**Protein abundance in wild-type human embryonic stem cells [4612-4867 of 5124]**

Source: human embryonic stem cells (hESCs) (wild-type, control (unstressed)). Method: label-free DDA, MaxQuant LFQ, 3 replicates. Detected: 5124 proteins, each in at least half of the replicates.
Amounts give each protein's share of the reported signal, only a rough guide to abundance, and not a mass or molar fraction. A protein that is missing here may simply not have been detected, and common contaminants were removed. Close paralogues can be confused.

COMT (Catechol O-methyltransferase): 6 ppm; VPS26C (Vacuolar protein sorting-associated protein 26C): 6 ppm; ATG9A (Autophagy-related protein 9A): 6 ppm, detected in 2 of 3; RPP25L (Ribonuclease P protein subunit p25-like protein): 6 ppm; ATG5 (Autophagy protein 5): 6 ppm, detected in 2 of 3; HLTF (Helicase-like transcription factor): 5.9 ppm; SURF1 (Surfeit locus protein 1): 5.9 ppm; SEPHS2 (Selenide, water dikinase 2): 5.9 ppm; STK39 (STE20/SPS1-related proline-alanine-rich protein kinase): 5.9 ppm, detected in 2 of 3.
PHLDB1 (Pleckstrin homology-like domain family B member 1): 5.9 ppm; VPS11 (Vacuolar protein sorting-associated protein 11 homolog): 5.9 ppm; GLRX (Glutaredoxin-1): 5.9 ppm; MIS12 (Protein MIS12 homolog): 5.9 ppm; GPX7 (Glutathione peroxidase 7): 5.8 ppm; ZNF428 (Zinc finger protein 428): 5.8 ppm; RETREG2 (Reticulophagy regulator 2): 5.8 ppm; GCAT (2-amino-3-ketobutyrate coenzyme A ligase, mitochondrial): 5.8 ppm; ARIH2 (E3 ubiquitin-protein ligase ARIH2): 5.8 ppm.
TSPAN6 (Tetraspanin-6): 5.8 ppm; GALM (Galactose mutarotase): 5.8 ppm; CASKIN2 (Caskin-2): 5.8 ppm; ZCCHC17 (Zinc finger CCHC domain-containing protein 17): 5.8 ppm; MTMR2 (Phosphatidylinositol-3,5-bisphosphate 3-phosphatase MTMR2): 5.8 ppm, detected in 2 of 3; ANK1 (Ankyrin-1): 5.8 ppm, detected in 2 of 3; DCP2 (m7GpppN-mRNA hydrolase): 5.8 ppm, detected in 2 of 3; SEL1L (Protein sel-1 homolog 1): 5.8 ppm, detected in 2 of 3; LEFTY1/LEFTY2 (Left-right determination factor 1): 5.8 ppm, detected in 2 of 3.
GRK2 (Beta-adrenergic receptor kinase 1): 5.7 ppm; HSD17B11 (Estradiol 17-beta-dehydrogenase 11): 5.7 ppm; TIMM22 (Mitochondrial import inner membrane translocase subunit Tim22): 5.7 ppm, detected in 2 of 3; KANSL2 (KAT8 regulatory NSL complex subunit 2): 5.7 ppm, detected in 2 of 3; UBL7 (Ubiquitin-like protein 7): 5.7 ppm, detected in 2 of 3; ING3 (Inhibitor of growth protein 3): 5.7 ppm; CLCN3 (H(+)/Cl(-) exchange transporter 3): 5.7 ppm; TOR2A (Torsin-2A): 5.7 ppm; PKMYT1 (Membrane-associated tyrosine- and threonine-specific cdc2-inhibitory kinase): 5.7 ppm, detected in 2 of 3.
AKT2 (RAC-beta serine/threonine-protein kinase): 5.7 ppm; PPP3CB (Serine/threonine-protein phosphatase 2B catalytic subunit beta isoform): 5.7 ppm, detected in 2 of 3; TUT1 (Speckle targeted PIP5K1A-regulated poly(A) polymerase): 5.7 ppm; FAM107B (Protein FAM107B): 5.7 ppm, detected in 2 of 3; ITPRIP (Inositol 1,4,5-trisphosphate receptor-interacting protein): 5.7 ppm; CERS4 (Ceramide synthase 4): 5.7 ppm, detected in 2 of 3; RALBP1 (RalA-binding protein 1): 5.7 ppm; GSTCD (Glutathione S-transferase C-terminal domain-containing protein): 5.6 ppm; MBD4 (Methyl-CpG-binding domain protein 4): 5.6 ppm, detected in 2 of 3.
ATF2 (Cyclic AMP-dependent transcription factor ATF-2): 5.6 ppm; CDC37L1 (Hsp90 co-chaperone Cdc37-like 1): 5.6 ppm; GGA1 (ADP-ribosylation factor-binding protein GGA1): 5.6 ppm; PCLAF (PCNA-associated factor): 5.6 ppm; NF2 (Merlin): 5.6 ppm, detected in 2 of 3; TSEN15 (tRNA-splicing endonuclease subunit Sen15): 5.6 ppm, detected in 2 of 3; SUFU (Suppressor of fused homolog): 5.6 ppm, detected in 2 of 3; CAMLG (Guided entry of tail-anchored proteins factor CAMLG): 5.6 ppm, detected in 2 of 3; TRIM59 (Tripartite motif-containing protein 59): 5.6 ppm.
GOLIM4 (Golgi integral membrane protein 4): 5.6 ppm; SNF8 (Vacuolar-sorting protein SNF8): 5.5 ppm, detected in 2 of 3; SH3KBP1 (SH3 domain-containing kinase-binding protein 1): 5.5 ppm; METTL2B/METTL2A (tRNA N(3)-cytidine methyltransferase METTL2B): 5.5 ppm; GINS1 (DNA replication complex GINS protein PSF1): 5.5 ppm; VPS36 (Vacuolar protein-sorting-associated protein 36): 5.5 ppm; ANGEL2 (Protein angel homolog 2): 5.5 ppm, detected in 2 of 3; FKBP11 (Peptidyl-prolyl cis-trans isomerase FKBP11): 5.5 ppm, detected in 2 of 3; TUBGCP4 (Gamma-tubulin complex component 4): 5.5 ppm, detected in 2 of 3.
TAF8 (Transcription initiation factor TFIID subunit 8): 5.5 ppm, detected in 2 of 3; RECQL5 (ATP-dependent DNA helicase Q5): 5.5 ppm; TMX4 (Thioredoxin-related transmembrane protein 4): 5.5 ppm, detected in 2 of 3; PPIC (Peptidyl-prolyl cis-trans isomerase C): 5.5 ppm, detected in 2 of 3; SPC25 (Kinetochore protein Spc25): 5.4 ppm; ERBIN (Erbin): 5.4 ppm, detected in 2 of 3; DPH6 (Diphthine--ammonia ligase): 5.4 ppm; AGPAT4 (1-acyl-sn-glycerol-3-phosphate acyltransferase delta): 5.4 ppm, detected in 2 of 3; MAGED1 (Melanoma-associated antigen D1): 5.4 ppm.
CAMK2D (Calcium/calmodulin-dependent protein kinase type II subunit delta): 5.4 ppm, detected in 2 of 3; TGIF1 (Homeobox protein TGIF1): 5.4 ppm; TBC1D24 (TBC1 domain family member 24): 5.4 ppm; E2F6 (Transcription factor E2F6): 5.4 ppm, detected in 2 of 3; PPP6R2 (Serine/threonine-protein phosphatase 6 regulatory subunit 2): 5.4 ppm; RANBP10 (Ran-binding protein 10): 5.4 ppm; GTSE1 (G2 and S phase-expressed protein 1): 5.4 ppm, detected in 2 of 3; CLK1 (Dual specificity protein kinase CLK1): 5.4 ppm; GOSR2 (Golgi SNAP receptor complex member 2): 5.4 ppm, detected in 2 of 3.
SENP7 (Sentrin-specific protease 7): 5.3 ppm, detected in 2 of 3; ZBED1 (E3 SUMO-protein ligase ZBED1): 5.3 ppm; AGPAT1 (1-acyl-sn-glycerol-3-phosphate acyltransferase alpha): 5.3 ppm, detected in 2 of 3; AFF4 (AF4/FMR2 family member 4): 5.3 ppm, detected in 2 of 3; SMG7 (Nonsense-mediated mRNA decay factor SMG7): 5.3 ppm; MVK (Mevalonate kinase): 5.3 ppm, detected in 2 of 3; WDR54 (WD repeat-containing protein 54): 5.3 ppm, detected in 2 of 3; P3H2 (Prolyl 3-hydroxylase 2): 5.3 ppm, detected in 2 of 3; NABP2/NABP1 (SOSS complex subunit B1): 5.3 ppm, detected in 2 of 3.
HAUS8 (HAUS augmin-like complex subunit 8): 5.3 ppm; NOTCH1 (Neurogenic locus notch homolog protein 1): 5.2 ppm, detected in 2 of 3; NDUFB11 (NADH dehydrogenase [ubiquinone] 1 beta subcomplex subunit 11, mitochondrial): 5.2 ppm, detected in 2 of 3; HOOK2 (Protein Hook homolog 2): 5.2 ppm; PITPNC1 (Cytoplasmic phosphatidylinositol transfer protein 1): 5.2 ppm; RAD23A (UV excision repair protein RAD23 homolog A): 5.2 ppm, detected in 2 of 3; LHPP (Phospholysine phosphohistidine inorganic pyrophosphate phosphatase): 5.2 ppm; ZNF146 (Zinc finger protein OZF): 5.2 ppm; RAPGEF6 (Rap guanine nucleotide exchange factor 6): 5.2 ppm, detected in 2 of 3.
RBM4B (RNA-binding protein 4B): 5.2 ppm, detected in 2 of 3; RTF2 (Replication termination factor 2): 5.2 ppm; LPL (Lipoprotein lipase): 5.2 ppm; MACO1 (Macoilin): 5.2 ppm; SLC27A3 (Long-chain fatty acid transport protein 3): 5.2 ppm; SURF2 (Surfeit locus protein 2): 5.2 ppm, detected in 2 of 3; NDUFB7 (NADH dehydrogenase [ubiquinone] 1 beta subcomplex subunit 7): 5.2 ppm, detected in 2 of 3; GCC1 (GRIP and coiled-coil domain-containing protein 1): 5.1 ppm; BMPR1A (Bone morphogenetic protein receptor type-1A): 5.1 ppm, detected in 2 of 3.
ZC3H8 (Zinc finger CCCH domain-containing protein 8): 5.1 ppm, detected in 2 of 3; TNC (Tenascin): 5.1 ppm, detected in 2 of 3; ING5 (Inhibitor of growth protein 5): 5.1 ppm; PAIP2 (Polyadenylate-binding protein-interacting protein 2): 5.1 ppm, detected in 2 of 3; SENP2 (Sentrin-specific protease 2): 5.1 ppm, detected in 2 of 3; CSNK1E (Casein kinase I isoform epsilon): 5.1 ppm; DTL (Denticleless protein homolog): 5.1 ppm, detected in 2 of 3; STOM (Stomatin): 5.1 ppm; NUDT4 (Diphosphoinositol polyphosphate phosphohydrolase 2): 5.1 ppm.
TFAP4 (Transcription factor AP-4): 5 ppm, detected in 2 of 3; MRPS12 (Small ribosomal subunit protein uS12m): 5 ppm, detected in 2 of 3; DENND10/DENND10P1 (DENN domain-containing protein 10): 5 ppm, detected in 2 of 3; ANAPC16 (Anaphase-promoting complex subunit 16): 5 ppm; AEN (Apoptosis-enhancing nuclease): 5 ppm; MGMT (Methylated-DNA--protein-cysteine methyltransferase): 5 ppm; HPDL (4-hydroxyphenylpyruvate dioxygenase-like protein): 5 ppm, detected in 2 of 3; PCSK9 (Proprotein convertase subtilisin/kexin type 9): 5 ppm, detected in 2 of 3; ABHD5 (1-acylglycerol-3-phosphate O-acyltransferase ABHD5): 5 ppm, detected in 2 of 3.
TDP2 (Tyrosyl-DNA phosphodiesterase 2): 5 ppm; SLC20A1 (Sodium-dependent phosphate transporter 1): 4.9 ppm, detected in 2 of 3; NCOA2 (Nuclear receptor coactivator 2): 4.9 ppm, detected in 2 of 3; ZHX2 (Zinc fingers and homeoboxes protein 2): 4.9 ppm; MED8 (Mediator of RNA polymerase II transcription subunit 8): 4.9 ppm, detected in 2 of 3; NEO1 (Neogenin): 4.9 ppm; FAM193A (Protein FAM193A): 4.9 ppm; HMGN2 (Non-histone chromosomal protein HMG-17): 4.9 ppm; TBK1 (Serine/threonine-protein kinase TBK1): 4.9 ppm, detected in 2 of 3.
ESCO2 (N-acetyltransferase ESCO2): 4.9 ppm; ZNF574 (Zinc finger protein 574): 4.9 ppm; RYBP (RING1 and YY1-binding protein): 4.9 ppm, detected in 2 of 3; SGTB (Small glutamine-rich tetratricopeptide repeat-containing protein beta): 4.9 ppm, detected in 2 of 3; CRLF3 (Cytokine receptor-like factor 3): 4.9 ppm; PDLIM2 (PDZ and LIM domain protein 2): 4.9 ppm, detected in 2 of 3; CLIP1 (CAP-Gly domain-containing linker protein 1): 4.9 ppm, detected in 2 of 3; SEZ6L2 (Seizure 6-like protein 2): 4.8 ppm, detected in 2 of 3; EPB41L4B (Band 4.1-like protein 4B): 4.8 ppm, detected in 2 of 3.
ELF2 (ETS-related transcription factor Elf-2): 4.8 ppm; CABIN1 (Calcineurin-binding protein cabin-1): 4.8 ppm; FRAS1 (Extracellular matrix organizing protein FRAS1): 4.8 ppm; MTERF3 (Transcription termination factor 3, mitochondrial): 4.8 ppm, detected in 2 of 3; HS1BP3 (HCLS1-binding protein 3): 4.8 ppm; DIP2B (Disco-interacting protein 2 homolog B): 4.8 ppm, detected in 2 of 3; TFPI2 (Tissue factor pathway inhibitor 2): 4.8 ppm, detected in 2 of 3; LRCH3 (DISP complex protein LRCH3): 4.8 ppm, detected in 2 of 3; ANKRD46 (Ankyrin repeat domain-containing protein 46): 4.8 ppm, detected in 2 of 3.
CD151 (CD151 antigen): 4.8 ppm, detected in 2 of 3; MMP2 (72 kDa type IV collagenase): 4.8 ppm; NXT1 (NTF2-related export protein 1): 4.7 ppm, detected in 2 of 3; AAR2 (Protein AAR2 homolog): 4.7 ppm; TAF3 (Transcription initiation factor TFIID subunit 3): 4.7 ppm; DNAJC16 (DnaJ homolog subfamily C member 16): 4.7 ppm; ZNF608 (Zinc finger protein 608): 4.7 ppm, detected in 2 of 3; TRIM26 (Tripartite motif-containing protein 26): 4.7 ppm; SSNA1 (Microtubule nucleation factor SSNA1): 4.7 ppm, detected in 2 of 3.
ICE1 (Little elongation complex subunit 1): 4.7 ppm; ZNF121 (Zinc finger protein 121): 4.7 ppm, detected in 2 of 3; PAFAH2 (Platelet-activating factor acetylhydrolase 2, cytoplasmic): 4.7 ppm; FASTKD3 (FAST kinase domain-containing protein 3, mitochondrial): 4.7 ppm, detected in 2 of 3; INA (Alpha-internexin): 4.7 ppm; SAV1 (Protein salvador homolog 1): 4.7 ppm; RAB11FIP5 (Rab11 family-interacting protein 5): 4.7 ppm, detected in 2 of 3; RAB5B (Ras-related protein Rab-5B): 4.6 ppm, detected in 2 of 3; RSBN1L (Lysine-specific demethylase RSBN1L): 4.6 ppm, detected in 2 of 3.
NKIRAS2 (NF-kappa-B inhibitor-interacting Ras-like protein 2): 4.6 ppm; METTL14 (N(6)-adenosine-methyltransferase non-catalytic subunit METTL14): 4.6 ppm, detected in 2 of 3; HDAC6 (Protein deacetylase HDAC6): 4.6 ppm; CPT1A (Carnitine O-palmitoyltransferase 1, liver isoform): 4.6 ppm, detected in 2 of 3; MTMR6 (Phosphatidylinositol-3,5-bisphosphate 3-phosphatase MTMR6): 4.6 ppm; CXXC1 (CXXC-type zinc finger protein 1): 4.6 ppm, detected in 2 of 3; CAP2 (Adenylyl cyclase-associated protein 2): 4.6 ppm, detected in 2 of 3; HUS1 (Checkpoint protein HUS1): 4.6 ppm, detected in 2 of 3; CHM (Rab proteins geranylgeranyltransferase component A 1): 4.6 ppm, detected in 2 of 3.
NR2C2AP (Nuclear receptor 2C2-associated protein): 4.6 ppm; DUSP12 (Dual specificity protein phosphatase 12): 4.5 ppm; CDK5RAP2 (CDK5 regulatory subunit-associated protein 2): 4.5 ppm, detected in 2 of 3; PPP1R21 (Protein phosphatase 1 regulatory subunit 21): 4.5 ppm; CLK3 (Dual specificity protein kinase CLK3): 4.5 ppm, detected in 2 of 3; TDRD3 (Tudor domain-containing protein 3): 4.5 ppm; WDR91 (WD repeat-containing protein 91): 4.5 ppm, detected in 2 of 3; CHPF (Chondroitin sulfate synthase 2): 4.5 ppm, detected in 2 of 3; CNOT4 (CCR4-NOT transcription complex subunit 4): 4.5 ppm, detected in 2 of 3.
FOXO1 (Forkhead box protein O1): 4.5 ppm, detected in 2 of 3; AFAP1 (Actin filament-associated protein 1): 4.5 ppm, detected in 2 of 3; NRDE2 (Nuclear exosome regulator NRDE2): 4.5 ppm; ZBTB10 (Zinc finger and BTB domain-containing protein 10): 4.5 ppm, detected in 2 of 3; BRWD3 (Bromodomain and WD repeat-containing protein 3): 4.5 ppm; COA5 (Cytochrome c oxidase assembly factor 5): 4.5 ppm, detected in 2 of 3; TTC39C (Tetratricopeptide repeat protein 39C): 4.5 ppm; TIPIN (TIMELESS-interacting protein): 4.5 ppm; SPTY2D1 (Protein SPT2 homolog): 4.5 ppm.
PALLD (Palladin): 4.4 ppm, detected in 2 of 3; TTC17 (Tetratricopeptide repeat protein 17): 4.4 ppm, detected in 2 of 3; SLAIN2 (SLAIN motif-containing protein 2): 4.4 ppm; WEE1 (Wee1-like protein kinase): 4.4 ppm, detected in 2 of 3; MELK (Maternal embryonic leucine zipper kinase): 4.4 ppm, detected in 2 of 3; SNAP47 (Synaptosomal-associated protein 47): 4.4 ppm; TXNDC15 (Thioredoxin domain-containing protein 15): 4.4 ppm, detected in 2 of 3; ZNF131 (Zinc finger protein 131): 4.4 ppm; AMD1 (S-adenosylmethionine decarboxylase proenzyme): 4.4 ppm.
SLC30A7 (Zinc transporter 7): 4.4 ppm, detected in 2 of 3; POLG (DNA polymerase subunit gamma-1): 4.4 ppm; VPS13D (Intermembrane lipid transfer protein VPS13D): 4.4 ppm; PPP6R1 (Serine/threonine-protein phosphatase 6 regulatory subunit 1): 4.4 ppm; CMIP (C-Maf-inducing protein): 4.3 ppm, detected in 2 of 3; TSC22D1/TSC22D3/TSC22D4/… (TSC22 domain family protein 1): 4.3 ppm, detected in 2 of 3; KLHL13/KLHL9 (Kelch-like protein 13): 4.3 ppm, detected in 2 of 3; CENPI (Centromere protein I): 4.3 ppm; NSRP1 (Nuclear speckle splicing regulatory protein 1): 4.3 ppm, detected in 2 of 3.
BCS1L (Mitochondrial chaperone BCS1): 4.3 ppm, detected in 2 of 3; CAVIN3 (Caveolae-associated protein 3): 4.3 ppm, detected in 2 of 3; MUTYH (Adenine DNA glycosylase): 4.3 ppm; RB1CC1 (RB1-inducible coiled-coil protein 1): 4.2 ppm, detected in 2 of 3; AKT1S1 (Proline-rich AKT1 substrate 1): 4.2 ppm; COMMD6 (COMM domain-containing protein 6): 4.2 ppm; TFDP1 (Transcription factor Dp-1): 4.2 ppm, detected in 2 of 3; NCKIPSD (NCK-interacting protein with SH3 domain): 4.2 ppm; MSL1 (Male-specific lethal 1 homolog): 4.2 ppm, detected in 2 of 3.
HJURP (Holliday junction recognition protein): 4.2 ppm, detected in 2 of 3; ME1 (NADP-dependent malic enzyme): 4.2 ppm, detected in 2 of 3; PPP1R12C (Protein phosphatase 1 regulatory subunit 12C): 4.2 ppm, detected in 2 of 3; KCTD15 (BTB/POZ domain-containing protein KCTD15): 4.2 ppm; INO80C (INO80 complex subunit C): 4.2 ppm, detected in 2 of 3; DCP1B (mRNA-decapping enzyme 1B): 4.2 ppm, detected in 2 of 3; PCIF1 (mRNA (2'-O-methyladenosine-N(6)-)-methyltransferase): 4.2 ppm; PIM2 (Serine/threonine-protein kinase pim-2): 4.2 ppm; TTC38 (Tetratricopeptide repeat protein 38): 4.2 ppm, detected in 2 of 3.
FASTKD1 (FAST kinase domain-containing protein 1, mitochondrial): 4.1 ppm, detected in 2 of 3; SNUPN (Snurportin-1): 4.1 ppm; ITGA7 (Integrin alpha-7): 4.1 ppm, detected in 2 of 3; HYPK (Huntingtin-interacting protein K): 4.1 ppm; WDR76 (WD repeat-containing protein 76): 4.1 ppm; CNKSR2 (Connector enhancer of kinase suppressor of ras 2): 4.1 ppm, detected in 2 of 3; GCHFR (GTP cyclohydrolase 1 feedback regulatory protein): 4.1 ppm; TMEM70 (Transmembrane protein 70, mitochondrial): 4.1 ppm, detected in 2 of 3; ZBTB39 (Zinc finger and BTB domain-containing protein 39): 4.1 ppm, detected in 2 of 3.
BUB1 (Mitotic checkpoint serine/threonine-protein kinase BUB1): 4.1 ppm, detected in 2 of 3; AP1S1 (AP-1 complex subunit sigma-1A): 4.1 ppm, detected in 2 of 3; KLC4 (Kinesin light chain 4): 4.1 ppm, detected in 2 of 3; RCE1 (CAAX prenyl protease 2): 4.1 ppm, detected in 2 of 3; HAGH (Hydroxyacylglutathione hydrolase, mitochondrial): 4.1 ppm; TTI2 (TELO2-interacting protein 2): 4.1 ppm, detected in 2 of 3; ZYG11B (Protein zyg-11 homolog B): 4 ppm; NOTCH2 (Neurogenic locus notch homolog protein 2): 4 ppm, detected in 2 of 3; ADA (Adenosine deaminase): 4 ppm.
ZMAT4 (Zinc finger matrin-type protein 4): 4 ppm, detected in 2 of 3; PEX13 (Peroxisomal membrane protein PEX13): 4 ppm, detected in 2 of 3; PGLYRP2 (N-acetylmuramoyl-L-alanine amidase): 4 ppm, detected in 2 of 3; AAMDC (Mth938 domain-containing protein): 4 ppm, detected in 2 of 3.